== RPS8 40S ribosomal protein S8 in Ovis aries [K4P1S8] ==

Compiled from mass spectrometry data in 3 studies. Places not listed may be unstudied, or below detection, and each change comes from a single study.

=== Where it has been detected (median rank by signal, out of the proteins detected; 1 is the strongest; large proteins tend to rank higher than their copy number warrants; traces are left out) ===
  liver  #490 of 4800 (1 study)
  lymphatic muscle cells  #250 of 770 (1 study)

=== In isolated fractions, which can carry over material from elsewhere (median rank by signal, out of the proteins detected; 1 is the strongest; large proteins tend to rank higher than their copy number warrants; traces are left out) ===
  amniotic epithelial cells, culture medium  #140 of 2400 (1 study)
  amniotic epithelial cells, microvesicle-depleted culture medium  #610 of 2100 (1 study)